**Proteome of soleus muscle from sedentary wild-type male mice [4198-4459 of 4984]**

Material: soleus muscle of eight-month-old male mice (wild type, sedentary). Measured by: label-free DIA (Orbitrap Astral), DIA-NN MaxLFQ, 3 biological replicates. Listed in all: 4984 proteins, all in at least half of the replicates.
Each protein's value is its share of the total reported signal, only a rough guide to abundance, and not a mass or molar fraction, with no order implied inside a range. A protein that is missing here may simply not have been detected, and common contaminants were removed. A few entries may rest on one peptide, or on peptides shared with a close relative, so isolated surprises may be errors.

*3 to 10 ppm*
{"Gene name": "Aacs", "Description": "Acetoacetyl-CoA synthetase"}
{"Gene name": "Abca7", "Description": "ATP-binding cassette sub-family A member 7"}
{"Gene name": "Acp2", "Description": "Lysosomal acid phosphatase"}
{"Gene name": "Adam17", "Description": "Disintegrin and metalloproteinase domain-containing protein 17"}
{"Gene name": "Adcy2", "Description": "Adenylate cyclase type 2"}
{"Gene name": "Agap3", "Description": "Arf-GAP with GTPase, ANK repeat and PH domain-containing protein 3"}
{"Gene name": "Agrn", "Description": "Agrin"}
{"Gene name": "Ahsa2", "Description": "Activator of 90 kDa heat shock protein ATPase homolog 2"}
{"Gene name": "Alas1", "Description": "5-aminolevulinate synthase, non-specific, mitochondrial"}
{"Gene name": "Alg14", "Description": "UDP-N-acetylglucosamine transferase subunit ALG14"}
{"Gene name": "Alkbh7", "Description": "Alpha-ketoglutarate-dependent dioxygenase alkB homolog 7, mitochondrial"}
{"Gene name": "Alpk2", "Description": "Alpha-protein kinase 2"}
{"Gene name": "Ano8", "Description": "Anoctamin-8"}
{"Gene name": "Ap4e1", "Description": "AP-4 complex subunit epsilon-1"}
{"Gene name": "Apod", "Description": "Apolipoprotein D"}
{"Gene name": "Apom", "Description": "Apolipoprotein M"}
{"Gene name": "Arfip1", "Description": "Arfaptin-1"}
{"Gene name": "Arhgap24", "Description": "Rho GTPase-activating protein 24"}
{"Gene name": "Armcx3", "Description": "Armadillo repeat-containing X-linked protein 3"}
{"Gene name": "Armh3", "Description": "Armadillo-like helical domain-containing protein 3"}
{"Gene name": "Asap1", "Description": "Arf-GAP with SH3 domain, ANK repeat and PH domain-containing protein 1"}
{"Gene name": "Atf2", "Description": "Cyclic AMP-dependent transcription factor ATF-2"}
{"Gene name": "Atg16l1", "Description": "Autophagy-related protein 16-1"}
{"Gene name": "Baz1b", "Description": "Tyrosine-protein kinase BAZ1B"}
{"Gene name": "Bcar1", "Description": "Breast cancer anti-estrogen resistance protein 1"}
{"Gene name": "Bcas1", "Description": "Breast carcinoma-amplified sequence 1 homolog"}
{"Gene name": "Borcs5", "Description": "BLOC-1-related complex subunit 5"}
{"Gene name": "Borcs6", "Description": "BLOC-1-related complex subunit 6"}
{"Gene name": "Ca8", "Description": "Carbonic anhydrase-related protein"}
{"Gene name": "Carns1", "Description": "Carnosine synthase 1"}
{"Gene name": "Caskin1", "Description": "Caskin-1"}
{"Gene name": "Casz1", "Description": "Zinc finger protein castor homolog 1"}
{"Gene name": "Cd2ap", "Description": "CD2-associated protein"}
{"Gene name": "Cd5l", "Description": "CD5 antigen-like"}
{"Gene name": "Cdc123", "Description": "Translation initiation factor eIF2 assembly protein"}
{"Gene name": "Cdc23", "Description": "Cell division cycle protein 23 homolog"}
{"Gene name": "Cdc73", "Description": "Parafibromin"}
{"Gene name": "Ces1f", "Description": "Carboxylesterase 1F"}
{"Gene name": "Cfdp1", "Description": "Craniofacial development protein 1"}
{"Gene name": "Chmp7", "Description": "Charged multivesicular body protein 7"}
{"Gene name": "Clec2d", "Description": "C-type lectin domain family 2 member D"}
{"Gene name": "Cmtr1", "Description": "Cap-specific mRNA (nucleoside-2'-O-)-methyltransferase 1"}
{"Gene name": "Cnnm3", "Description": "Metal transporter CNNM3"}
{"Gene name": "Cnot9", "Description": "CCR4-NOT transcription complex subunit 9"}
{"Gene name": "Cntfr", "Description": "Ciliary neurotrophic factor receptor subunit alpha"}
{"Gene name": "Cog2", "Description": "Conserved oligomeric Golgi complex subunit 2"}
{"Gene name": "Cog7", "Description": "Conserved oligomeric Golgi complex subunit 7"}
{"Gene name": "Cog8", "Description": "Conserved oligomeric Golgi complex subunit 8"}
{"Gene name": "Cops7b", "Description": "COP9 signalosome complex subunit 7b"}
{"Gene name": "Coq2", "Description": "4-hydroxybenzoate polyprenyltransferase, mitochondrial"}
{"Gene name": "Creg1", "Description": "Protein CREG1"}
{"Gene name": "Crp", "Description": "C-reactive protein"}
{"Gene name": "Csnk1e", "Description": "Casein kinase I isoform epsilon"}
{"Gene name": "Ctsh", "Description": "Pro-cathepsin H"}
{"Gene name": "Ctu2", "Description": "Cytoplasmic tRNA 2-thiolation protein 2"}
{"Gene name": "Cwc22", "Description": "Pre-mRNA-splicing factor CWC22 homolog"}
{"Gene name": "Cyp51a1", "Description": "Lanosterol 14-alpha demethylase"}
{"Gene name": "D8Ertd738e", "Description": "Leydig cell tumor 10 kDa protein homolog"}
{"Gene name": "Dbn1", "Description": "Drebrin"}
{"Gene name": "Ddx28", "Description": "Probable ATP-dependent RNA helicase DDX28"}
{"Gene name": "Dhrs13", "Description": "Dehydrogenase/reductase SDR family member 13"}
{"Gene name": "Dhx32", "Description": "Putative pre-mRNA-splicing factor ATP-dependent RNA helicase DHX32"}
{"Gene name": "Dock6", "Description": "Dedicator of cytokinesis protein 6"}
{"Gene name": "Dock7", "Description": "Dedicator of cytokinesis protein 7"}
{"Gene name": "Dusp22", "Description": "Dual specificity protein phosphatase 22"}
{"Gene name": "Dyrk1a", "Description": "Dual specificity tyrosine-phosphorylation-regulated kinase 1A"}
{"Gene name": "Ebna1bp2", "Description": "Probable rRNA-processing protein EBP2"}
{"Gene name": "Eif2d", "Description": "Eukaryotic translation initiation factor 2D"}
{"Gene name": "Elmo1", "Description": "Engulfment and cell motility protein 1"}
{"Gene name": "Engase", "Description": "Cytosolic endo-beta-N-acetylglucosaminidase"}
{"Gene name": "Eps8", "Description": "Epidermal growth factor receptor kinase substrate 8"}
{"Gene name": "Ergic2", "Description": "Endoplasmic reticulum-Golgi intermediate compartment protein 2"}
{"Gene name": "Exog", "Description": "Nuclease EXOG, mitochondrial"}
{"Gene name": "Exosc8", "Description": "Exosome complex component RRP43"}
{"Gene name": "Fam120b", "Description": "Constitutive coactivator of peroxisome proliferator-activated receptor gamma"}
{"Gene name": "Fam3c", "Description": "Protein FAM3C"}
{"Gene name": "Fbxo4", "Description": "F-box only protein 4"}
{"Gene name": "Fcsk", "Description": "L-fucose kinase"}
{"Gene name": "Fer", "Description": "Tyrosine-protein kinase Fer"}
{"Gene name": "Fmnl3", "Description": "Formin-like protein 3"}
{"Gene name": "Fsd1l", "Description": "FSD1-like protein"}
{"Gene name": "Gabarapl2", "Description": "Gamma-aminobutyric acid receptor-associated protein-like 2"}
{"Gene name": "Gabpa", "Description": "GA-binding protein alpha chain"}
{"Gene name": "Gcc2", "Description": "GRIP and coiled-coil domain-containing protein 2"}
{"Gene name": "Gigyf2", "Description": "GRB10-interacting GYF protein 2"}
{"Gene name": "Golim4", "Description": "Golgi integral membrane protein 4"}
{"Gene name": "Gorasp1", "Description": "Golgi reassembly-stacking protein 1"}
{"Gene name": "Gtf3c5", "Description": "General transcription factor 3C polypeptide 5"}
{"Gene name": "Gtpbp10", "Description": "GTP-binding protein 10"}
{"Gene name": "Gtpbp8", "Description": "GTP-binding protein 8"}
{"Gene name": "Gucy1a2", "Description": "Guanylate cyclase"}
{"Gene name": "Gusb", "Description": "Beta-glucuronidase"}
{"Gene name": "Gypc", "Description": "Glycophorin-C"}
{"Gene name": "Heatr1", "Description": "HEAT repeat-containing protein 1"}
{"Gene name": "Hmgcs1", "Description": "Hydroxymethylglutaryl-CoA synthase, cytoplasmic"}
{"Gene name": "Hmgcs2", "Description": "Hydroxymethylglutaryl-CoA synthase, mitochondrial"}
{"Gene name": "Hpdl", "Description": "4-hydroxyphenylpyruvate dioxygenase-like protein"}
{"Gene name": "Htt", "Description": "Huntingtin"}
{"Gene name": "Hycc1", "Description": "Hyccin"}
{"Gene name": "Iah1", "Description": "Isoamyl acetate-hydrolyzing esterase 1 homolog"}
{"Gene name": "Iap", "Description": "IgE-binding protein"}
{"Gene name": "Ifi204", "Description": "Interferon-activable protein 204"}
{"Gene name": "Ifi47", "Description": "GTP-binding protein"}
{"Gene name": "Igkv3-5", "Description": "Immunoglobulin kappa chain variable 3-5"}
{"Gene name": "Igkv4-63", "Description": "Immunoglobulin kappa variable 4-63"}
{"Gene name": "Igkv5-39", "Description": "Immunoglobulin kappa variable 5-39"}
{"Gene name": "Igkv5-48", "Description": "Immunoglobulin kappa variable 5-48"}
{"Gene name": "Igkv9-124", "Description": "Immunoglobulin kappa chain variable 9-124"}
{"Gene name": "Ints3", "Description": "Integrator complex subunit 3"}
{"Gene name": "Irs1", "Description": "Insulin receptor substrate 1"}
{"Gene name": "Islr", "Description": "Immunoglobulin superfamily containing leucine-rich repeat protein"}
{"Gene name": "Isyna1", "Description": "Inositol-3-phosphate synthase 1"}
{"Gene name": "Jcad", "Description": "Junctional cadherin 5-associated protein"}
{"Gene name": "Kbtbd2", "Description": "Kelch repeat and BTB domain-containing protein 2"}
{"Gene name": "Llgl1", "Description": "Lethal(2) giant larvae protein homolog 1"}
{"Gene name": "Loxl1", "Description": "Lysyl oxidase homolog 1"}
{"Gene name": "Lrrc8a", "Description": "Volume-regulated anion channel subunit LRRC8A"}
{"Gene name": "Ltbp1", "Description": "Latent-transforming growth factor beta-binding protein 1"}
{"Gene name": "Ltn1", "Description": "E3 ubiquitin-protein ligase listerin"}
{"Gene name": "Mad1l1", "Description": "Mitotic spindle assembly checkpoint protein MAD1"}
{"Gene name": "Maea", "Description": "E3 ubiquitin-protein transferase MAEA"}
{"Gene name": "Manba", "Description": "Beta-mannosidase"}
{"Gene name": "Mbl1", "Description": "Mannose-binding protein A"}
{"Gene name": "Mical3", "Description": "[F-actin]-monooxygenase MICAL3"}
{"Gene name": "Mme", "Description": "Neprilysin"}
{"Gene name": "Mpp3", "Description": "MAGUK p55 subfamily member 3"}
{"Gene name": "Mrm2", "Description": "rRNA methyltransferase 2, mitochondrial"}
{"Gene name": "Mrpl20", "Description": "Large ribosomal subunit protein bL20m"}
{"Gene name": "Mto1", "Description": "5-taurinomethyluridine-[tRNA] synthase subunit MTO1, mitochondrial"}
{"Gene name": "Mup1/Mup2", "Description": "Major urinary protein 1"}
{"Gene name": "Mycbp2", "Description": "E3 ubiquitin-protein ligase MYCBP2"}
{"Gene name": "Myd88", "Description": "Myeloid differentiation primary response protein MyD88"}
{"Gene name": "Myef2", "Description": "Myelin expression factor 2"}
{"Gene name": "Nbeal1", "Description": "Neurobeachin-like 1"}
{"Gene name": "Nckipsd", "Description": "NCK-interacting protein with SH3 domain"}
{"Gene name": "Nde1", "Description": "Nuclear distribution protein nudE homolog 1"}
{"Gene name": "Nfatc2", "Description": "Nuclear factor of activated T-cells, cytoplasmic 2"}
{"Gene name": "Nherf1", "Description": "Na(+)/H(+) exchange regulatory cofactor NHE-RF1"}
{"Gene name": "Nme6", "Description": "Nucleoside diphosphate kinase 6"}
{"Gene name": "Nob1", "Description": "RNA-binding protein NOB1"}
{"Gene name": "Nsdhl", "Description": "Sterol-4-alpha-carboxylate 3-dehydrogenase, decarboxylating"}
{"Gene name": "Nudt16l1", "Description": "Tudor-interacting repair regulator protein"}
{"Gene name": "Nufip2", "Description": "FMR1-interacting protein NUFIP2"}
{"Gene name": "Numb", "Description": "Protein numb homolog"}
{"Gene name": "Nup188", "Description": "Nucleoporin NUP188"}
{"Gene name": "Nup43", "Description": "Nucleoporin Nup43"}
{"Gene name": "Nup88", "Description": "Nuclear pore complex protein Nup88"}
{"Gene name": "Oxr1", "Description": "Oxidation resistance protein 1"}
{"Gene name": "P2ry2", "Description": "P2Y purinoceptor 2"}
{"Gene name": "Pafah1b3", "Description": "Platelet-activating factor acetylhydrolase IB subunit alpha1"}
{"Gene name": "Patl1", "Description": "Protein PAT1 homolog 1"}
{"Gene name": "Pdcd11", "Description": "Protein RRP5 homolog"}
{"Gene name": "Pde8a", "Description": "High affinity cAMP-specific and IBMX-insensitive 3',5'-cyclic phosphodiesterase 8A"}
{"Gene name": "Pdgfrb", "Description": "Platelet-derived growth factor receptor beta"}
{"Gene name": "Pi16", "Description": "Peptidase inhibitor 16"}
{"Gene name": "Pigk", "Description": "GPI-anchor transamidase"}
{"Gene name": "Pja2", "Description": "E3 ubiquitin-protein ligase Praja-2"}
{"Gene name": "Pkn2", "Description": "Serine/threonine-protein kinase N2"}
{"Gene name": "Plcd3", "Description": "1-phosphatidylinositol 4,5-bisphosphate phosphodiesterase delta-3"}
{"Gene name": "Plekho2", "Description": "Pleckstrin homology domain-containing family O member 2"}
{"Gene name": "Plpp7", "Description": "Inactive phospholipid phosphatase 7"}
{"Gene name": "Pltp", "Description": "Phospholipid transfer protein"}
{"Gene name": "Plvap", "Description": "Plasmalemma vesicle-associated protein"}
{"Gene name": "Polr2a", "Description": "DNA-directed RNA polymerase II subunit RPB1"}
{"Gene name": "Polr2c", "Description": "DNA-directed RNA polymerase II subunit RPB3"}
{"Gene name": "Polr2e", "Description": "DNA-directed RNA polymerases I, II, and III subunit RPABC1"}
{"Gene name": "Polr2g", "Description": "DNA-directed RNA polymerase II subunit RPB7"}
{"Gene name": "Ppfibp1", "Description": "Liprin-beta-1"}
{"Gene name": "Ppil3", "Description": "Peptidyl-prolyl cis-trans isomerase-like 3"}
{"Gene name": "Prkra", "Description": "Interferon-inducible double-stranded RNA-dependent protein kinase activator A"}
{"Gene name": "Prpf38a", "Description": "Pre-mRNA-splicing factor 38A"}
{"Gene name": "Prpf4", "Description": "U4/U6 small nuclear ribonucleoprotein Prp4"}
{"Gene name": "Pstpip2", "Description": "Proline-serine-threonine phosphatase-interacting protein 2"}
{"Gene name": "Ptp4a3", "Description": "Protein tyrosine phosphatase type IVA 3"}
{"Gene name": "Ptpn12", "Description": "Tyrosine-protein phosphatase non-receptor type 12"}
{"Gene name": "Ptpra", "Description": "Receptor-type tyrosine-protein phosphatase alpha"}
{"Gene name": "Ptrhd1", "Description": "Putative peptidyl-tRNA hydrolase PTRHD1"}
{"Gene name": "Pvr", "Description": "Poliovirus receptor"}
{"Gene name": "Pygl", "Description": "Glycogen phosphorylase, liver form"}
{"Gene name": "Pyroxd1", "Description": "Pyridine nucleotide-disulfide oxidoreductase domain-containing protein 1"}
{"Gene name": "Q3UE31", "Description": "Uncharacterized protein KIAA0930 homolog"}
{"Gene name": "Rabep2", "Description": "Rab GTPase-binding effector protein 2"}
{"Gene name": "Rad50", "Description": "DNA repair protein RAD50"}
{"Gene name": "Ralgapa1", "Description": "Ral GTPase-activating protein subunit alpha-1"}
{"Gene name": "Ranbp9", "Description": "Ran-binding protein 9"}
{"Gene name": "Rasa3", "Description": "Ras GTPase-activating protein 3"}
{"Gene name": "Rb1cc1", "Description": "RB1-inducible coiled-coil protein 1"}
{"Gene name": "Rbfox2/Rbfox1", "Description": "RNA binding protein fox-1 homolog 2"}
{"Gene name": "Rbm12", "Description": "RNA-binding protein 12"}
{"Gene name": "Rbm15", "Description": "RNA-binding protein 15"}
{"Gene name": "Rbm26", "Description": "RNA-binding protein 26"}
{"Gene name": "Rbp4", "Description": "Retinol-binding protein 4"}
{"Gene name": "Rdh11", "Description": "Retinol dehydrogenase 11"}
{"Gene name": "Reps1", "Description": "RalBP1-associated Eps domain-containing protein 1"}
{"Gene name": "Rexo4", "Description": "RNA exonuclease 4"}
{"Gene name": "Rftn1", "Description": "Raftlin"}
{"Gene name": "Rnf213", "Description": "E3 ubiquitin-protein ligase RNF213"}
{"Gene name": "Rpusd4", "Description": "Pseudouridylate synthase RPUSD4, mitochondrial"}
{"Gene name": "Rrp12", "Description": "RRP12-like protein"}
{"Gene name": "S100a13", "Description": "Protein S100-A13"}
{"Gene name": "S100a9", "Description": "Protein S100-A9"}
{"Gene name": "Saa4", "Description": "Serum amyloid A-4 protein"}
{"Gene name": "Scly", "Description": "Selenocysteine lyase"}
{"Gene name": "Serinc3", "Description": "Serine incorporator 3"}
{"Gene name": "Serpina7", "Description": "Thyroxine-binding globulin"}
{"Gene name": "Shc1", "Description": "SHC-transforming protein 1"}
{"Gene name": "Slc43a1", "Description": "Large neutral amino acids transporter small subunit 3"}
{"Gene name": "Slc66a2", "Description": "Solute carrier family 66 member 2"}
{"Gene name": "Slc8a3", "Description": "Sodium/calcium exchanger 3"}
{"Gene name": "Sltm", "Description": "SAFB-like transcription modulator"}
{"Gene name": "Smarca4/Smarca2", "Description": "SWI/SNF-related matrix-associated actin-dependent regulator of chromatin subfamily A member 4"}
{"Gene name": "Smchd1", "Description": "Structural maintenance of chromosomes flexible hinge domain-containing protein 1"}
{"Gene name": "Snap47", "Description": "Synaptosomal-associated protein 47"}
{"Gene name": "Snupn", "Description": "Snurportin-1"}
{"Gene name": "Snx18", "Description": "Sorting nexin-18"}
{"Gene name": "Sort1", "Description": "Sortilin"}
{"Gene name": "Sos1", "Description": "Son of sevenless homolog 1"}
{"Gene name": "Spast", "Description": "Spastin"}
{"Gene name": "Specc1l", "Description": "Cytospin-A"}
{"Gene name": "Srpk2", "Description": "SRSF protein kinase 2"}
{"Gene name": "Ssu72", "Description": "RNA polymerase II subunit A C-terminal domain phosphatase SSU72"}
{"Gene name": "Stam2", "Description": "Signal transducing adapter molecule 2"}
{"Gene name": "Stradb", "Description": "STE20-related kinase adapter protein beta"}
{"Gene name": "Strn", "Description": "Striatin"}
{"Gene name": "Strn4", "Description": "Striatin-4"}
{"Gene name": "Stx6", "Description": "Syntaxin-6"}
{"Gene name": "Sympk", "Description": "Symplekin"}
{"Gene name": "Tfb2m", "Description": "Dimethyladenosine transferase 2, mitochondrial"}
{"Gene name": "Tgfbr3", "Description": "Transforming growth factor beta receptor type 3"}
{"Gene name": "Tgoln1", "Description": "Trans-Golgi network integral membrane protein 1"}
{"Gene name": "Thoc6", "Description": "THO complex subunit 6 homolog"}
{"Gene name": "Tmem63a", "Description": "Mechanosensitive cation channel TMEM63A"}
{"Gene name": "Tnrc6b", "Description": "Trinucleotide repeat-containing gene 6B protein"}
{"Gene name": "Tp53rkb", "Description": "EKC/KEOPS complex subunit Tp53rkb"}
{"Gene name": "Trak2", "Description": "Trafficking protein, kinesin-binding 2"}
{"Gene name": "Trim3", "Description": "Tripartite motif-containing protein 3"}
{"Gene name": "Trp53i11", "Description": "Tumor protein p53-inducible protein 11"}
{"Gene name": "Tsc1", "Description": "Hamartin"}
{"Gene name": "Ttc39b", "Description": "Tetratricopeptide repeat protein 39B"}
{"Gene name": "Tubgcp2", "Description": "Gamma-tubulin complex component 2"}
{"Gene name": "Txnip", "Description": "Thioredoxin-interacting protein"}
{"Gene name": "Ube2e3", "Description": "Ubiquitin-conjugating enzyme E2 E3"}
{"Gene name": "Ubl4a", "Description": "Ubiquitin-like protein 4A"}
{"Gene name": "Ubr2", "Description": "E3 ubiquitin-protein ligase UBR2"}
{"Gene name": "Uevld", "Description": "Ubiquitin-conjugating enzyme E2 variant 3"}
{"Gene name": "Vamp7", "Description": "Vesicle-associated membrane protein 7"}
{"Gene name": "Vps33b", "Description": "Vacuolar protein sorting-associated protein 33B"}
{"Gene name": "Wbp11", "Description": "WW domain-binding protein 11"}
{"Gene name": "Wdr13", "Description": "WD repeat-containing protein 13"}
{"Gene name": "Wdr41", "Description": "WD repeat-containing protein 41"}
{"Gene name": "Wdr48", "Description": "WD repeat-containing protein 48"}
{"Gene name": "Wdr91", "Description": "WD repeat-containing protein 91"}
{"Gene name": "Wipf3", "Description": "WAS/WASL-interacting protein family member 3"}
{"Gene name": "Wwox", "Description": "WW domain-containing oxidoreductase"}
{"Gene name": "Xrn2", "Description": "5'-3' exoribonuclease 2"}
{"Gene name": "Yy1", "Description": "Transcriptional repressor protein YY1"}
{"Gene name": "Zc3h11a", "Description": "Zinc finger CCCH domain-containing protein 11A"}
{"Gene name": "Zc3hc1", "Description": "Zinc finger C3HC-type protein 1"}
{"Gene name": "Zdhhc5", "Description": "Palmitoyltransferase ZDHHC5"}
{"Gene name": "Zfyve19", "Description": "Abscission/NoCut checkpoint regulator"}
{"Gene name": "Znf326", "Description": "DBIRD complex subunit ZNF326"}
{"Gene name": "Zranb2", "Description": "Zinc finger Ran-binding domain-containing protein 2"}